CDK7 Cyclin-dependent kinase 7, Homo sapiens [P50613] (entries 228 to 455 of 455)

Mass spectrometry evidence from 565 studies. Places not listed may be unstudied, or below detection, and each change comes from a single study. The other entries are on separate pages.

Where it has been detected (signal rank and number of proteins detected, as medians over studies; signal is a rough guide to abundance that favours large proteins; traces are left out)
- pluripotent stem cells  no. 3300 of 5600 (1 study)
- iPSC-derived astrocytes  no. 3700 of 6900 (2 studies, 3500 to 3900)
- peripheral blood leukemia cells  no. 3400 of 5700 (2 studies, 3300 to 3400)
- medulloblastoma tumor  no. 4000 of 8300 (1 study)
- 22Rv1 cells  no. 3500 of 6300 (4 studies, 3400 to 4400)
- cardiac endothelial cells  no. 4100 of 8400 (1 study)
- urothelial cells  no. 3900 of 7500 (1 study)
- AML blasts  no. 3400 of 5800 (2 studies, 3200 to 3600)
- MD55A3 cells  no. 3900 of 7700 (1 study)
- THP-1 cells  no. 3500 of 6100 (8 studies, middle half 3300 to 3600)
- foreskin fibroblasts  no. 3100 of 4800 (1 study)
- Hs 578T cells  no. 3300 of 5500 (1 study)
- lung endothelial cells  no. 4100 of 8500 (1 study)
- EOL-1 cells  no. 3400 of 5900 (1 study)
- jejunal mucosa  no. 3600 of 6400 (1 study)
- brain endothelial cells  no. 4100 of 8500 (1 study)
- urothelial cells (Homo sapiens with BK polyomavirus)  no. 3900 of 7500 (1 study)
- A549 cells  no. 3900 of 7300 (17 studies, middle half 3400 to 4200)
- BT-20 cells  no. 4100 of 8100 (1 study)
- kidney endothelial cells  no. 4200 of 8500 (1 study)
- Mono-Mac-6 cells  no. 3500 of 6000 (1 study)
- SK-MEL-2 cells  no. 3700 of 6600 (1 study)
- N/TERT keratinocytes  no. 3100 of 4700 (1 study)
- GSC456 glioblastoma stem cells  no. 3800 of 7000 (1 study)
- SK-N-BE(2) cells (Homo sapiens with Human alphaherpesvirus 3)  no. 3400 of 5600 (1 study)
- SK-N-BE(2) cells  no. 3700 of 6600 (2 studies, 3600 to 3800)
- microglia  no. 3900 of 7200 (1 study)
- EGI-1 cells  no. 3500 of 5800 (1 study)
- TEX cells  no. 3800 of 6800 (1 study)
- renal proximal tubular epithelial cells  no. 4000 of 7500 (1 study)
- prostate cancer cells  no. 4200 of 8400 (2 studies, 4000 to 4400)
- A549 cells (Homo sapiens with Human adenovirus C serotype 5)  no. 3500 of 5600 (1 study)
- U-937 cells  no. 3600 of 6100 (4 studies, 3000 to 4300)
- HEK293 Flp-In cells  no. 4300 of 8400 (1 study)
- KG-1 cells  no. 3600 of 6000 (1 study)
- MelJuSo cells  no. 3300 of 5000 (2 studies, 2000 to 4600)
- organotypic epidermis  no. 3800 of 6700 (1 study)
- Flp-In 293 cells  no. 4100 of 7700 (1 study)
- CD8+ CAR-T cells  no. 3700 of 6400 (1 study)
- PL-21 cells  no. 3600 of 5700 (1 study)
- mesenchymal stem cells  no. 3900 of 6900 (2 studies, 3400 to 4400)
- RC-K8 cells  no. 4200 of 7800 (1 study)
- D283 Med cells  no. 4600 of 9600 (1 study)
- jejunal enteroids  no. 3900 of 6700 (1 study)
- VCaP cells  no. 4000 of 7100 (1 study)
- A549-hACE2 cells  no. 3900 of 6700 (1 study)
- A549-hACE2 cells (Homo sapiens with Severe acute respiratory syndrome coronavirus 2)  no. 3900 of 6700 (1 study)
- HPNE cells  no. 3300 of 4900 (1 study)
- UM-UC-3 cells  no. 3400 of 5200 (1 study)
- AC16 cells  no. 3900 of 6500 (2 studies, 3500 to 4300)
- glioblastoma cells  no. 4500 of 8700 (2 studies, 4100 to 4900)
- PLB-985 cells  no. 3700 of 5900 (1 study)
- pancreas  no. 3800 of 6200 (1 study)
- KG-1a cells  no. 3700 of 6000 (1 study)
- fibroblasts (Homo sapiens with Murine respirovirus)  no. 4100 of 7300 (1 study)
- UT-7 cells  no. 3700 of 5900 (1 study)
- Ewing sarcoma cells  no. 4200 of 7300 (1 study)
- intestinal epithelial cell monolayers  no. 3600 of 5500 (1 study)
- iPSC-derived midbrain progenitor cells  no. 4000 of 6700 (1 study)
- HFFF-TERT fibroblasts (Homo sapiens with Human betaherpesvirus 5)  no. 4300 of 7800 (1 study)
- HFF-1 cells  no. 3600 of 5400 (3 studies, 1700 to 4000)
- exocrine pancreas  no. 3700 of 5800 (2 studies, 2900 to 4500)
- MOLT-4 cells  no. 3500 of 5000 (1 study)
- THP-1 macrophages  no. 3700 of 5600 (1 study)
- PC-3 cells  no. 4300 of 7600 (3 studies, 3500 to 5200)
- CD34+ hematopoietic stem/progenitor cells  no. 4100 of 7000 (1 study)
- retinal pigment epithelium  no. 4200 of 7100 (1 study)
- NCI-H2030 cells  no. 3700 of 5600 (2 studies, 3300 to 4200)
- stem cell-derived cerebral organoids  no. 3700 of 5600 (1 study)
- JHOC-5 cells  no. 4100 of 6900 (2 studies, 2800 to 5500)
- dermal fibroblasts  no. 3800 of 5900 (5 studies, 2600 to 4800)
- breast tumor  no. 4100 of 6700 (1 study)
- T-ALL cells  no. 4300 of 7500 (1 study)
- TT cells  no. 4500 of 8100 (1 study)
- BE(2)-C cells  no. 4300 of 7400 (1 study)
- jejunal enterocytes  no. 3900 of 6200 (1 study)
- kidney tubular epithelial cells  no. 4800 of 9200 (1 study)
- RS4;11 cells  no. 3800 of 5800 (1 study)
- SIG-M5 cells  no. 3900 of 5800 (1 study)
- U1 cells (Homo sapiens with Human immunodeficiency virus 1)  no. 4100 of 6400 (1 study)
- OCI-AML5 cells  no. 3900 of 5900 (1 study)
- OPM-2 cells  no. 4600 of 8100 (1 study)
- Ewing sarcoma xenograft tumors (Homo sapiens with Mus musculus)  no. 3800 of 5600 (1 study)
- transplanted colon organoids  no. 4200 of 6700 (1 study)
- HFFF2 cells (Homo sapiens with Human betaherpesvirus 5)  no. 4200 of 6800 (1 study)
- blood outgrowth endothelial cells  no. 4700 of 8300 (1 study)
- HEL92.1.7 cells  no. 3900 of 5800 (1 study)
- SD-1 cells  no. 3900 of 5700 (1 study)
- LS174T cells  no. 4000 of 6000 (1 study)
- COR-L24 cells  no. 4700 of 8500 (1 study)
- liver endothelial cells  no. 4700 of 8400 (1 study)
- cholangiocytes  no. 4500 of 7500 (1 study)
- ovarian tumor  no. 4700 of 8100 (2 studies, 4500 to 4800)
- fibroblasts  no. 4300 of 6800 (5 studies, 1800 to 4800)
- skin tumor  no. 4200 of 6500 (1 study)
- DKFZ-BT66 cells  no. 3900 of 5700 (1 study)
- Ramos cells  no. 4300 of 6700 (2 studies, 4200 to 4300)
- cancer-associated fibroblasts  no. 4200 of 6400 (1 study)
- iPSC-derived macrophages  no. 4400 of 7200 (2 studies, 3400 to 5400)
- mesangial cells  no. 4300 of 6800 (1 study)
- MRC-5 cells  no. 4000 of 5900 (1 study)
- A549 cells (Homo sapiens with Simian adenovirus Y25 with Severe acute respiratory syndrome coronavirus 2)  no. 4200 of 6400 (1 study)
- SKM-1 cells  no. 4100 of 6000 (1 study)
- MRC-5 cells (Homo sapiens with Simian adenovirus Y25 with Severe acute respiratory syndrome coronavirus 2)  no. 4100 of 5900 (1 study)
- ME-1 cells  no. 4000 of 5800 (1 study)
- LNCaP cells  no. 4300 of 6600 (3 studies, 2900 to 4400)
- enteroids  no. 4200 of 6300 (1 study)
- lung  no. 5300 of 9800 (2 studies, 4700 to 5900)
- MM6 cells  no. 4100 of 5900 (1 study)
- LP-1 cells  no. 4800 of 8100 (1 study)
- CD4+ T cells  no. 4700 of 7700 (2 studies, 4400 to 5000)
- RCC4 cells  no. 4300 of 6300 (1 study)
- iPSC-derived neural cells  no. 4900 of 8300 (1 study)
- iPSC-derived cardiac cells  no. 4500 of 6800 (1 study)
- OVCAR-8 cells  no. 4200 of 6000 (1 study)
- A673 cells  no. 4400 of 6300 (1 study)
- HFFF-TERT fibroblasts (Homo sapiens with human cytomegalovirus)  no. 4700 of 7300 (1 study)
- iPSC-derived neuronal cells  no. 4800 of 7600 (1 study)
- OV231 cells  no. 4700 of 7200 (1 study)
- iPSC-derived astrocytes (Homo sapiens with JC polyomavirus)  no. 4900 of 7600 (1 study)
- skin organoid epidermis  no. 4800 of 7100 (1 study)
- embryoid bodies  no. 4900 of 7200 (1 study)
- NCI-H660 cells  no. 5600 of 9500 (1 study)
- cerebral organoids  no. 4900 of 7200 (2 studies, 4700 to 5100)
- SEM cells  no. 5500 of 8100 (1 study)
- colorectal tumor  no. 6600 of 10000 (1 study)

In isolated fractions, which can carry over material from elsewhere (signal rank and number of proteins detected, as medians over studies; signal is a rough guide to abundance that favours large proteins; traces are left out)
- IMR-90 cells, soluble fraction  no. 1100 of 7100 (1 study)
- BEAS-2B cells, nucleus  no. 820 of 3600 (1 study)
- MDA-MB-231 cells, nucleus  no. 1100 of 4600 (1 study)
- 16HBE14o- cells, microvesicles  no. 1100 of 3800 (1 study)
- HEK293F cells, nucleus  no. 1300 of 5100 (1 study)
- LS1034 cells, culture medium  no. 1500 of 5700 (1 study)

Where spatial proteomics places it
- nucleus  U2OS cells, NCI-H1568 cells, NCI-H1975 cells, NCI-H2009 cells, NCI-H727 cells, Flp-In 293 cells, HEK293 cells, SGBS preadipocytes, iNeurons, CFBE41o- cells
- nucleosol  HCC827 cells, MCF7 cells, NCI-H322 cells

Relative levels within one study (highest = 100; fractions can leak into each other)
- KYSE-270 cells 100, SU.86.86 cells 93, TT cells 38, COR-L24 cells 38
- HLF cells 100, HuH-1 cells 84, HLE cells 80, Hep3B cells 75, down to SNU-387 cells 39
- NCI-H2030 cells 100, SK-MEL-2 cells 97, SK-MEL-147 cells 77, Jurkat cells 76, down to MCF7 cells 50
- PANC-1 cells 100, MIA PaCa-2 cells 82, SW1990 cells 81, AsPC-1 cells 70, down to HPAC cells 53
- PH5CM-LTb1 cells 100, HLF cells 93, PH5CH-LTm cells 84, HuH-1 cells 79, down to SNU-387 cells 36
- NIH:OVCAR-3 cells 100, ES-2 cells 94, SK-OV-3 cells 92, A2780 cells 74, down to KURAMOCHI cells 45
- fractions of MDA-MB-231 cells: small extracellular vesicles 100, blebbisomes 49, large extracellular vesicles 45, motile vesicles 39

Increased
- migrasomes purified from human 786-O renal carcinoma cells; ITM2B knockdown vs control: 1.5-fold (n=3)
- primary B cells isolated from human peripheral blood and cultured; EBV infection (2 days) vs uninfected: 1.4-fold (n=3)
- primary B cells isolated from human peripheral blood and cultured; EBV infection (4 days) vs uninfected: 1.7-fold (n=3)
- primary B cells isolated from human peripheral blood and cultured; EBV infection (7 days) vs uninfected: 1.6-fold (n=3)
- primary B cells isolated from human peripheral blood and cultured; EBV infection (14 days) vs uninfected: 1.4-fold (n=3)
- human BT-549 breast cancer cells vs human MCF-10A breast epithelial cells; BT-549 triple-negative breast cancer cells vs non-tumorigenic MCF-10A cells: 3.7-fold (n=9)
- human HCT116 colorectal cancer cells; BRG1 knockout after 8 months vs early time point: 1.5-fold (n=2)
- crude chromatin fraction of human HEK293 cells; heat shock vs control: 2.3-fold (n=3)
- crude chromatin fraction of human HEK293 cells; heat shock followed by recovery vs control: 2.2-fold (n=3)
- human HFF-1 foreskin fibroblasts; HCMV infection (48 h) vs mock, in wild-type cells: 1.6-fold (n=4)
- human HFF-1 foreskin fibroblasts; HCMV infection (72 h) vs mock, in wild-type cells: 1.6-fold (n=4)
- human induced pluripotent stem cells 201B7 vs human dermal fibroblasts HDF1388 in culture; iPSC 201B7 vs parental dermal fibroblasts: 1.7-fold (n=3)
- human K029A melanoma cells; chronic BRAF-inhibitor resistant vs parental, both DMSO-treated: 1.6-fold (n=3)
- lung tissue of non-small cell lung cancer patients; lung tumor vs normal tumor-adjacent tissue: 1.9-fold (n=25)
- human MCF-7 breast cancer cells; FGF4 (24 h) vs control: 1.5-fold (n=3)
- human MDA-MB-231 breast cancer cells vs human MCF-10A breast epithelial cells; MDA-MB-231 triple-negative breast cancer cells vs non-tumorigenic MCF-10A cells: 9.8-fold (n=9)
- in vitro stimulated primary human T cells; chronic vs acute stimulation at day 6: 1.6-fold (n=3)

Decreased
- human 22Rv1 prostate cancer cells vs human RWPE-1 benign prostate epithelial cells; 22Rv1 prostate cancer cells vs benign RWPE-1 cells, both in MEM: 1.6-fold (n=3)
- human A1847 ovarian cancer cells; dBET6-resistant vs parental: 1.6-fold (n=4)
- human A375 melanoma cells; vemurafenib (24 h) vs untreated: 1.7-fold (n=3)
- human A549 cells; PR8 virus with NS1 F103/M106 infection vs mock: 1.5-fold (n=6)
- human A549 lung adenocarcinoma cells pre-treated with interferon alpha; RTCB knockout vs non-targeting control, both pre-treated with interferon alpha: quantified only in NTC control (n=4)
- primary human brain astrocytes cultured from healthy cortical tissue; SARS-CoV-2 infection vs mock: 1.4-fold (n=3)
- CT5-3hTERT cancer-associated fibroblast spheroids; everolimus vs DMSO: 1.6-fold (n=3)
- cultured human cells; STM METTL3 inhibitor vs DMSO: 1.4-fold (n=4)
- AIFM1 complex size-exclusion fractions (100-200 kDa) of lysates from human HEK293T cells; AIFM1 knockout vs wild type: quantified only in Wild type (n=4)
- human HMC3 microglial cells; narciclasine (24 h) vs DMSO: 2.2-fold (n=3)
- human HMC3 microglial cells; Torin2 (24 h) vs DMSO: 1.7-fold (n=3)
- human imBMEP-A immortalized bone marrow erythroid progenitor cells; day 7 vs day 0 of differentiation: 2.2-fold (n=8)
- proliferative early-passage human IMR90 lung fibroblasts; Inflachromene (5 days) vs untreated: 2-fold (n=3)
- proliferative early-passage human IMR90 lung fibroblasts; DMAG-17 (3 days) vs untreated: 2.1-fold (n=3)
- proliferative early-passage human IMR90 lung fibroblasts; serum starvation (0.01% FBS, 1 day) vs complete medium: 1.6-fold (n=3)
- induced hepatocytes differentiated from human iPSCs in culture vs human induced pluripotent stem cells; induced hepatocytes vs iPSCs, both control: 1.7-fold (n=5)
- human hiPSC-derived Ngn2-induced neurons vs human hiPSCs; Ngn2-induced neurons (18 days) vs hiPSCs: 5.7-fold (n=2)
- H9 human embryonic stem cells differentiating into induced neurons by NGN2 induction; day 1 vs day 0 of neuronal differentiation: 1.6-fold (n=2)
- H9 human embryonic stem cells differentiating into induced neurons by NGN2 induction; day 2 vs day 0 of neuronal differentiation: 2.1-fold (n=2)
- H9 human embryonic stem cells differentiating into induced neurons by NGN2 induction; day 4 vs day 0 of neuronal differentiation: 1.7-fold (n=2)
- H9 human embryonic stem cells differentiating into induced neurons by NGN2 induction; day 6 vs day 0 of neuronal differentiation: 1.9-fold (n=2); this study has 3 more such comparisons
- human iPSC-derived NGN2-induced glial-free excitatory neurons (igNeurons) differentiated from iPSCs; day 40 neurons vs undifferentiated iPSCs: quantified only in iPSC day 0 (n=3)
- human iPSC-derived cells carrying doxycycline-inducible NGN2, cultured feeder-free; day 7 of neuronal induction vs undifferentiated iPSCs: 3.3-fold (n=3)
- human iPSC-derived cells carrying doxycycline-inducible NGN2, cultured feeder-free; day 14 of neuronal induction vs undifferentiated iPSCs: 4.1-fold (n=3)
- human induced pluripotent stem cells differentiated into keratinocytes in culture; day 17 of differentiation vs day 0: 1.5-fold (n=5)
- human KOLF2.1J iPSCs differentiated into neurons in culture; day 7 of neuronal differentiation vs undifferentiated iPSCs: 3.9-fold (n=5)
- human KOLF2.1J iPSCs differentiated into neurons in culture; day 10 of neuronal differentiation vs undifferentiated iPSCs: 4.1-fold (n=5)
- human KOLF2.1J iPSCs differentiated into neurons in culture; day 14 of neuronal differentiation vs undifferentiated iPSCs: 4.1-fold (n=5)
- human KOLF2.1J iPSCs differentiated into neurons in culture; day 21 of neuronal differentiation vs undifferentiated iPSCs: 5.5-fold (n=5)
- human KOLF2.1J iPSCs differentiated into neurons in culture; day 28 of neuronal differentiation vs undifferentiated iPSCs: 4.8-fold (n=5)
- human K562 cells with SNORD98 gene inactivated; PMA vs untreated, in SNORD98-inactivated cells: 1.5-fold (n=4)
- human K562 cells with SNORD91A gene inactivated; PMA vs untreated, in SNORD91A-inactivated cells: 1.8-fold (n=4)
- human LM3 hepatocellular carcinoma cells; MALAT1 knockdown vs negative control: 1.7-fold (n=3)
- human LNCaP prostate cancer cells vs human RWPE-1 benign prostate epithelial cells; LNCaP prostate cancer cells vs benign RWPE-1 cells, both in MEM: 1.5-fold (n=3)
- human LUHMES cells differentiated towards neurons in culture; day 15 of differentiation vs day 0, wild type: 3.9-fold (n=3)
- human MDA-MB-231 breast cancer cells; palbociclib (7 days) vs DMSO, in serum-containing medium: 1.5-fold (n=2)
- human MDA-MB-231 breast cancer cells; palbociclib (7 days) vs DMSO, serum-free medium for the last 24 h: 1.5-fold (n=3)
- serum-free culture medium of human MDA-MB-231 breast cancer cells; palbociclib (7 days) vs DMSO: 1.3-fold (n=3)
- human PC3 prostate cancer cells vs human RWPE-1 benign prostate epithelial cells; PC3 prostate cancer cells vs benign RWPE-1 cells, both in MEM: 1.8-fold (n=3)
- human RD-ES Ewing sarcoma cells with doxycycline-inducible EWSR1-FLI1 shRNA; doxycycline-induced EWSR1-FLI1 knockdown vs untreated: 1.6-fold (n=3)
- human ReNcell neural stem cells differentiated into neurons; day 3 vs day 0 of neuronal induction, 2D culture: 1.6-fold (n=2)
- human ReNcell neural stem cells differentiated into neurons; day 8 vs day 0 of neuronal induction, 2D culture: 2.1-fold (n=2)
- human ReNcell neural stem cells differentiated into neurons; day 18 vs day 0 of neuronal induction, 2D culture: 1.7-fold (n=2)
- human THP-1 cells; Semliki Forest virus infection vs mock: quantified only in mock (n=4)
- human WI-38 fibroblast cells; aging vs control: 1.7-fold

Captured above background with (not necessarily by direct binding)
- StcE E447D mucin pull-downs from human Capan-2 pancreatic cancer cell lysate vs human Capan-2 pancreatic cancer cell lysate; StcE E447D pull-down vs unenriched lysate: 14-fold (n=3)
- XO44 probe pull-downs from human MV4-11 cells; 1 µM XO44 probe vs no probe (DMSO only): 12-fold (n=2)
- neutravidin pull-downs of biotinylated proteins from human NB4 cells expressing BirA ligase; C/EBPα p42-BirA vs BirA alone: 3.8-fold (n=8)
- neutravidin pull-downs of biotinylated proteins from human NB4 cells expressing BirA ligase; C/EBPα p30-BirA vs BirA alone: 3.3-fold (n=4)
- streptavidin pull-downs from human U2OS cell lines stably expressing TurboID constructs; TurboID-PML wild type vs TurboID alone: 4.9-fold (n=3)
- streptavidin pull-downs from human U2OS cell lines stably expressing TurboID constructs; TurboID-PML 3MAS mutant vs TurboID alone: 14-fold (n=3)

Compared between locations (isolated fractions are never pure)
- Homo sapiens CD4+ T cells; nucleus vs cytosol, resting cells: 2.6-fold higher (n=3)
- Homo sapiens HEK293F cells; nuclear fraction vs cytoplasmic fraction: 5-fold higher (n=4)
- Homo sapiens; KURAMOCHI vs NIHOVCAR3 cells: 2.1-fold lower (n=6)
- sorted cells of the IDH1-mutant astrocytoma-derived line LGG275 after growth factor withdrawal; CD44-negative GLAST-negative oligodendrocyte-like cells vs CD44-positive GLAST-positive astrocyte-like cells: 2.1-fold higher (n=3)
- Homo sapiens; liver sinusoidal endothelial cells vs hepatocytes: 6-fold higher (n=3)
- extracellular vesicles from human MDA-MB-231 breast cancer cells; MoVes vs small EVs: 2.5-fold lower (n=3)
- human neural stem cells; nucleus vs cytosol: 1.8-fold lower (n=4)

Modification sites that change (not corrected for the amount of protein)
- S161 phosphorylation (P50613): human HCT116 cells; Salmonella infection (2 h) vs uninfected: 1.8-fold higher (n=3)
- S161 phosphorylation (P50613): human PANC-1 pancreatic carcinoma cells; vvDD-IL2 vaccinia virus infection vs mock: 2-fold lower (n=4)
- S164 phosphorylation (P50613): human OVCAR5 ovarian cancer cells; cisplatin for 24 h vs untreated, V5-CT45 cells: 1.7-fold lower (n=4)
- S164 phosphorylation (P50613): human retinal pigment epithelial cells; okadaic acid vs untreated: 1.3-fold lower (n=3)
- S164 phosphorylation (P50613): human pluripotent stem cells differentiating into cerebral organoids; 8 days vs 0 min of differentiation: 1.3-fold lower (n=4)
- S321 phosphorylation (P50613): human BL-2 Burkitt lymphoma cells; 30 min anti-IgM stimulation vs unstimulated, both with DMSO solvent: 1.6-fold lower (n=2)
- S321 phosphorylation (P50613): human HCT116 cells; Salmonella infection (2 h) vs uninfected: 2.1-fold lower (n=3)
- T170 phosphorylation (P50613): human OVCAR5 ovarian cancer cells; cisplatin for 24 h vs untreated, V5-CT45 cells: 2.5-fold lower (n=4)
- T170 phosphorylation (P50613): human PANC-1 pancreatic carcinoma cells; vvDD-IL2 vaccinia virus infection vs mock: 2-fold lower (n=4)
- T170 phosphorylation (P50613): differentiated human SGBS adipocytes at day 12; 2 µM rosiglitazone vs solvent control: 1.8-fold higher (n=4)
- T170 phosphorylation (P50613): differentiated human SGBS adipocytes at day 12 vs human SGBS preadipocytes; differentiated adipocytes (solvent) vs preadipocytes: 2-fold lower (n=4)
- T170 phosphorylation (P50613): human pluripotent stem cells differentiating into cerebral organoids; 8 days vs 0 min of differentiation: 1.3-fold lower (n=4)